## SLC28A3 (Sodium/nucleoside cotransporter) in Bos taurus

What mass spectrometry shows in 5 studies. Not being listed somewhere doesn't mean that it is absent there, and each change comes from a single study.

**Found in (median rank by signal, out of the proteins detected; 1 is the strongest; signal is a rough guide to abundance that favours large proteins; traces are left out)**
- sour cream (microbial community with Bos taurus) — #64 of 400 (1 study)
- milk (Bos mutus with Bos taurus) — #170 of 410 (1 study)
- milk — #180 of 400 (3 studies, 110 to 220)
- Brie cheese (microbial community with Bos taurus) — #510 of 1400 (1 study)
- cottage cheese (microbial community with Bos taurus) — #430 of 700 (1 study)

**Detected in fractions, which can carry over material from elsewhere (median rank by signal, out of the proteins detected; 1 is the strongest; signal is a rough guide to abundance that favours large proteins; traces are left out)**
- milk, extracellular vesicles — #58 of 500 (2 studies, 25 to 92)
- infant formula, extracellular vesicles — #86 of 480 (1 study)